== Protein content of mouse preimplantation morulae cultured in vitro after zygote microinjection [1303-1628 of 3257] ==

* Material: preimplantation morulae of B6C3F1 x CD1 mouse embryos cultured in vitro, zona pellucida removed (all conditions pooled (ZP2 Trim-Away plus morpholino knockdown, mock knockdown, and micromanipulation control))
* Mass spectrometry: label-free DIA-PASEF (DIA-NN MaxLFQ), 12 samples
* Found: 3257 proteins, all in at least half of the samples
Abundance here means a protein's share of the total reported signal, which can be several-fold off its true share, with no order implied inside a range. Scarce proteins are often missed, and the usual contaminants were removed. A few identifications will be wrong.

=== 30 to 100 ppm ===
Gene,Accession
Abcb7,Q61102
Acaa2,Q8BWT1
Acadsb,Q9DBL1
Aco1,P28271
Acot13,Q9CQR4
Acp6,Q8BP40
Acsl1,P41216
Adsl,P54822
Aga,Q64191
Agr3,Q8R3W7
Ahnak,E9Q616
Aldh4a1,Q8CHT0
Amd2/Amd1,D3Z6H8
Anxa3,O35639
Ap1b1,O35643
Apip,Q9WVQ5
Arl1,P61211
Armc1,Q9D7A8
Armc10,Q9D0L7
Asf1a,Q9CQE6
Atg12,Q9CQY1
Atl1,Q8BH66
Atl2,Q6PA06
Atl3,E9PYT3
Atp2c1,Q80XR2
Atp5if1,O35143
Aven,A2AGL5
Bcl2l13,P59017
Bdh1,Q80XN0
Bnip3,O55003
Bola1,Q9D8S9
Brk1,Q91VR8
Brox,Q8K2Q7
Btf3,Q64152
Cab39,Q06138
Cab39l,Q9DB16
Cad,B2RQC6
Camk2g,Q923T9
Capg,Q99LB4
Capns1,O88456
Ccdc186,Q8C9S4
Ccdc90b,Q8C3X2
Cd2bp2,Q9CWK3
Cd9,P40240
Cep55,Q8BT07
Cgn,A0A5F8MPT6
Cherp,Q8CGZ0
Chka,O54804
Ciao1,Q99KN2
Ciapin1,Q8WTY4
Cited1,P97769
Ckmt1,P30275
Clpx,Q9JHS4
Coa3,Q9D2R6
Coa7,Q921H9
Cpsf3,Q9QXK7
Cpsf6,Q6NVF9
Cript,O70333
Crxos,Q3UL53
Cse1l,Q9ERK4
Cul3,Q9JLV5
Cxadr,P97792
Dazap1,Q9JII5
Dbnl,Q62418
Dcaf8,Q8N7N5
Dctd,Q8K2D6
Ddx20,Q9JJY4
Ddx5,Q61656
Ddx6,P54823
Diablo,Q9JIQ3
Dnaja3,Q99M87
Dnajc13,D4AFX7
Dnajc2,P54103
Dpp3,Q99KK7
Dppa4,Q8CCG4
Dvl2,Q60838
Dync1i2,O88487
Edf1,Q9JMG1
Eed,Q921E6
Eef1e1,Q9D1M4
Ehd4,Q9EQP2
Eif2a,Q8BJW6
Eif2b2,Q99LD9
Eif2b3,B1AUN2
Elavl1,P70372
Emc8,O70378
Enah,Q03173
Entpd2,O55026
Entpd6,Q3U0P5
Eny2,Q9JIX0
Ero1a,Q8R180
Ewsr1,Q61545
Exosc8,Q9D753
Faf1,P54731
Fdx1,P46656
Fkbp3,Q62446
Flna,Q8BTM8
Ftl1,P29391
Fubp3,A2AJ72
Gaa,P70699
Ganab,Q8BHN3
Gcat,O88986
Gemin2,Q9CQQ4
Gfus,P23591
Gmppb,Q8BTZ7
Gnb4,P29387
Gnpda1,O88958
Golga2,Q921M4
Golga7,Q91W53
Gpcpd1,Q8C0L9
Grsf1,Q8C5Q4
Grwd1,Q810D6
Gsdma,Q9EST1
Gsn,P13020
Gsr,P47791
Gss,P51855
Gstk1,Q9DCM2
Guk1,Q64520
Gulo,P58710
Hadha,Q8BMS1
Hat1,Q8BY71
Hccs,P53702
Hdhd5,Q91WM2
Hgh1,Q8C3I8
Hnrnpa0,Q9CX86
Hnrnph3,D3YWT1
Hnrnpu,Q8VEK3
Hsd17b10,A2AFQ2
Hsd17b14,A0A1B0GRY4
Hspa4l,P48722
Hyou1,Q9JKR6
Hypk,Q9CR41
Idh2,P54071
Igf2r,Q07113
Iqgap1,Q9JKF1
Klf5,Q9Z0Z7
Kpna2,P52293
L2hgdh,Q91YP0
Lactb,Q9EP89
Lap3,Q9CPY7
Lars1,Q8BMJ2
Letm1,Q9Z2I0
Lpin2,Q99PI5
Lrpprc,Q6PB66
Lrrc59,Q922Q8
Lrrfip1,Q3UZ39
Lrrfip2,A0A0G2JEP4
Lypla2,Q9WTL7
Lzic,Q8K3C3
Map2k1,P31938
Mapk14,P47811
Mapk8,Q91Y86
Mcm4,P49717
Mcm7,Q61881
Med10,Q9CXU0
Mff,Q6PCP5
Mia2,Q91ZV0
Mlec,Q6ZQI3
Mlf2,Q99KX1
Mlycd,Q99J39
Mob1b,Q8BPB0
Mob2,Q8VI63
Mpo,P11247
Mpst,Q99J99
Mrps26,Q80ZS3
Myg1,Q9JK81
Myom2,Q14BI5
Naa10,Q9QY36
Natd1,Q9DBW3
Nccrp1,G3X9C2
Nceh1,Q8BLF1
Ndufaf2,Q59J78
Ndufb11,O09111
Ndufb7,Q9CR61
Ndufb8,Q9D6J5
Ndufs2,Q91WD5
Nfs1,Q9Z1J3
Nherf1,P70441
Nip7,Q9CXK8
Nle1,Q8VEJ4
Nlrp4e,Q66X19
Nomo1,Q6GQT9
Npepps,Q11011
Nrbp1,Q99J45
Nrdc,Q8BHG1
Nudcd1,Q6PIP5
Nudcd2,Q9CQ48
Nudcd3,Q8R1N4
Nudt21,Q9CQF3
Nudt9,Q8BVU5
Nup107,Q8BH74
Nup43,P59235
Nup54,Q8BTS4
Nup93,Q8BJ71
Otulin,Q3UCV8
Oxct1,Q9D0K2
Paf1,Q8K2T8
Paics,Q9DCL9
Paip2b,Q91W45
Pak2,Q8CIN4
Pank2,Q7M753
Pbk,Q9JJ78
Pcyt1a,P49586
Pdcd6,P12815
Pdk3,Q922H2
Pdpr,Q7TSQ8
Pgrmc2,Q80UU9
Pla2g15,Q8VEB4
Pmpca,Q9DC61
Pmpcb,Q9CXT8
Pof1b,Q8K4L4
Polr1d,P97304
Ppa2,Q91VM9
Ppif,Q99KR7
Ppil1,Q9D0W5
Ppm1b,Q99NF7
Ppme1,Q8BVQ5
Pramel6,Q810Y9
Prc1,G3UY19
Psmd7,P26516
Pspc1,Q8R326
Ptbp2,Q91Z31
Pter,Q60866
Ptp4a1,Q63739
Pura,P42669
Purb,O35295
Pym1,Q8CHP5
Qki,Q9QYS9
Rab21,P35282
Rab3d,P35276
Rab4b,Q91ZR1
Rab5b,P61021
Rabggtb,P53612
Rac1,P63001
Racgap1,Q9WVM1
Rala,P63321
Ramac,Q9CQY2
Ranbp3,Q9CT10
Rap1gds1,E9Q912
Rasa1,E9PYG6
Rbm17,Q8JZX4
Rbm25,B2RY56
Rbm3,O89086
Reep5,G3X8R0
Renbp,P82343
Rnf7,Q9WTZ1
Rpa1,Q8VEE4
Rpa2,Q62193
Rpl13,P47963
Rpl19,P84099
Rpl26,P61255
Rpl35a,O55142
Rpl4,Q9D8E6
Rpl7,P14148
Rpl8,P62918
Rprd1b,Q9CSU0
Rps18,P62270
Rps23,P62267
Rrbp1,Q99PL5
Rrm1,P07742
Sacm1l,Q9EP69
Samm50,Q8BGH2
Sbds,P70122
Scamp3,O35609
Sec23a,Q01405
Sec24c,A0A286YDI8
Senp8,Q9D2Z4
Sephs1,Q8BH69
Septin11,Q8C1B7
Septin7,O55131
Serpinb6,Q60854
Sf3a1,Q8K4Z5
Sf3b5,Q923D4
Sf3b6,P59708
Sfr1,Q8BP27
Sh3gl1,Q62419
Sh3glb2,Q8R3V5
Sh3kbp1,Q8R550
Ska1,Q9CPV1
Slc12a9,Q99MR3
Slc25a1,Q8JZU2
Slc2a3,P32037
Snd1,Q78PY7
Snrnp40,Q6PE01
Snx16,Q8C080
Snx4,Q91YJ2
Spag7,Q7TNE3
Spry4,Q9WTP2
Sptbn2,Q68FG2
Srsf10,Q9R0U0
Srsf11,E9Q6E5
Ssr4,Q62186
Stbd1,Q8C7E7
Stk24,Q99KH8
Stx12,Q9ER00
Sucla2,Q9Z2I9
Sumo1,P63166
Syap1,Q9D5V6
Syngr1,O55100
Tax1bp1,Q3UKC1
Tbcd,Q8BYA0
Tcl1b3,P56842
Thg1l,Q9CY52
Timm23,Q9WTQ8
Tmed2,Q9R0Q3
Tollip,Q9QZ06
Tomm22,Q9CPQ3
Tomm40,Q9QYA2
Trappc4,Q9ES56
Tsnax,Q9QZE7
Tsr2,Q8C8T8
Ttc9c,Q810A3
Tuft1,O08970
Uap1l1,Q3TW96
Ubap2l,Q80X50
Ubl5,Q9EPV8
Ubr4,A2AN08
Uggt1,Q6P5E4
Umps,P13439
Unc119b,Q8C4B4
Upf1,Q9EPU0
Vmp1,Q99KU0
Vps4a,Q8VEJ9
Wdr11,Q8K1X1
Wsb1,O54927
Wwc2,Q6NXJ0